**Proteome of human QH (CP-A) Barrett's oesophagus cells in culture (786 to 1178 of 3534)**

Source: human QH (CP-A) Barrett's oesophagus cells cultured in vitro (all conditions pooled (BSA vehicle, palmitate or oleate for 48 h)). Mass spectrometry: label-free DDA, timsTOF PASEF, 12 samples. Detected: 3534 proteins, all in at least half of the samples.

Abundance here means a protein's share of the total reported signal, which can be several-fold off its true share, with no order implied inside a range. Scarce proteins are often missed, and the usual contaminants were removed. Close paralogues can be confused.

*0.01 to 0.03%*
• ABCD3
• ABHD12
• ACAA1
• ACAD9
• ACAT2
• ACOT9
• ACSF2
• ACTR1A
• ADAR
• ADNP
• ADPGK
• AGK
• AHSA1
• AK3
• AKAP8L
• AKR1A1
• AKT1
• AP1G1
• AP2M1
• AP3D1
• APOL2
• APPL1
• APPL2
• APRT
• ARFGEF1
• ARFIP1
• ARHGAP1
• ARPC3
• ARSA
• ASCC1
• ATAD1
• ATP2A3
• ATP2B1
• ATP5IF1
• ATP5MK
• ATP5PO
• ATXN10
• BANF1
• BCL2L13
• BCLAF1
• BLVRA
• BPNT1
• BTF3
• BTF3L4
• CAB39
• CAPN1
• CARHSP1
• CARS1
• CASK
• CAST
• CBR1
• CCDC47
• CD44
• CERS2
• CHID1
• CHMP4B
• CNN2
• CNP
• COLGALT1
• COPG1
• COPG2
• COPS5
• COPS6
• CORO1B
• COX4I1
• COX5A
• CPD
• CPSF6
• CS
• CSNK2A1/CSNK2A3
• CSRP2
• CTNND1
• CTTN
• CUL4B
• CYB5A
• DARS1
• DAZAP1
• DCXR
• DDB1
• DDX1
• DDX46
• DDX5
• DFFA
• DHX15
• DNAJA1
• DNAJC3
• DNAJC5
• DNM1L
• DNPH1
• DPP3
• DPYSL2
• DYNLRB1
• EBP
• EDC4
• EDF1
• EFHD2
• EHD1
• EIF1AX/EIF1AY
• EIF2B1
• EIF2S2
• EIF3A
• EIF3I
• EIF3L
• EIF4A2
• EIF4A3
• EIF4E
• EIF4G2
• EIF4H
• ELAVL1
• EMD
• ENOPH1
• EPN1
• ERAP2
• ERH
• ERP29
• ESD
• ESYT2
• ETFB
• ETFDH
• EWSR1
• EXOC1
• FAF2
• FAM120A
• FBL
• FBP1
• FKBP10
• FKBP2
• FKBP3
• FKBP8
• FN1
• FTSJ3
• GALE
• GALNT2
• GARS1
• GLMN
• GNAS
• GNG12
• GOLM1
• GOSR2
• GPD2
• GPS1
• GRHPR
• GRPEL1
• GTPBP4
• H1-4
• H6PD
• HARS1
• HDAC2
• HEBP1
• HERC4
• HEXIM1
• HGS
• HIBADH
• HIBCH
• HINT2
• HINT3
• HK2
• HLA-A
• HLA-C
• HMOX2
• HNRNPH3
• HNRNPR
• HPRT1
• HYDIN
• IAH1
• IARS2
• IKBIP
• IPO11
• ITGA2
• ITPA
• ITPR3
• KCNAB2
• KCTD12
• KDELR1
• KDSR
• KGD4
• KPNA4
• KPNA6
• LAMC2
• LAP3
• LASP1
• LGALS3BP
• LRP1
• LRPAP1
• LRRC47
• LYPLA1
• M6PR
• MAGOHB/MAGOH
• MAIP1
• MAP2
• MAPK14
• MAT2A
• MBOAT7
• MCCC2
• MCU
• ME2
• MGLL
• MINPP1
• MRPL12
• MRPS27
• MT-ATP8
• MTCH2
• MUC1
• MYO18A
• MYO1B
• NAA10
• NAPA
• NDRG1
• NDUFA13
• NDUFA6
• NDUFAF4
• NDUFB5
• NDUFS1
• NDUFS3
• NDUFS6
• NDUFV1
• NDUFV2
• NHERF2
• NOP56
• NT5C2
• NT5DC1
• NUDT5
• NUMA1
• NUP153
• NUP205
• OAT
• OCIAD1
• OLA1
• OPA1
• OSBP
• OXCT1
• OXSM
• P3H1
• P4HA1
• PACSIN2
• PAICS
• PAWR
• PBXIP1
• PC
• PCCB
• PCNA
• PDCD6
• PFKL
• PFN2
• PGM2
• PHPT1
• PITPNB
• POFUT1
• PPFIBP1
• PPIF
• PPP1CB
• PPT1
• PREP
• PRKACA/PRKACB
• PRKAR2A
• PRKCSH
• PROCR
• PRPF8
• PSMA3
• PSMB2
• PSMB5
• PSMC1
• PSMC5
• PSMD13
• PSMD14
• PSMD5
• PSMD7
• PTGES
• PTPN11
• PXN
• RAB21
• RAB5C
• RAB7A
• RAC1
• RAD23B
• RBBP7
• RBM39
• RCC1
• RDX
• REXO2
• RNPEP
• RO60
• RPE
• RPL19
• RPS21
• RPS28
• RPS6
• RTCB
• RTN3
• RUVBL2
• S100A16
• SAMM50
• SAMSN1
• SAP18
• SAR1A
• SARNP
• SBDS
• SCARB1
• SCARB2
• SCCPDH
• SDF2
• SDF4
• SDHC
• SEC11A
• SEC13
• SEC14L2
• SEC23A
• SEC24D
• SERPINB1
• SERPINB2
• SF3B1
• SF3B3
• SHC1
• SHMT2
• SLC16A1
• SLC25A1
• SLC25A10
• SLC25A12
• SLC25A13
• SLC25A24
• SLC2A1
• SLC35E1
• SMC3
• SNRNP200
• SNRPD2
• SNRPD3
• SNX17
• SNX3
• SNX6
• SPIN1
• SRP54
• SRSF7
• SRSF9
• SSB
• SSR4
• STAT1
• STAT6
• STIM1
• STRAP
• STT3A
• SUCLA2
• SUCLG2
• TAF15
• TBC1D2
• TBL1XR1/TBL1Y/TBL1X
• TCEA1
• TCIRG1
• TFAM
• TFRC
• TGFB2
• THBS1
• THRAP3
• TICAM2/TMED7
• TIMM50
• TKFC
• TM9SF2
• TMEM167A
• TMOD3
• TMX1
• TNFAIP2
• TOP1
• TOR1AIP2
• TPM1
• TPM2
• TRA2B
• TRAP1
• TRMT1L
• TUBB6
• TWF1
• TWF2
• TXNDC17
• TXNRD2
• U2AF1
• U2AF2
• UBE4B
• UBQLN2
• UBTF
• UGDH
• UQCRFS1/UQCRFS1P1
• USP14
• VAMP3
• VASP
• VPS25
• VPS26A
• VPS33A
• WARS1
• WASHC4
• XPO1
• YTHDF2
• YTHDF3
• ZC3HC1
• ZNF185
• ZW10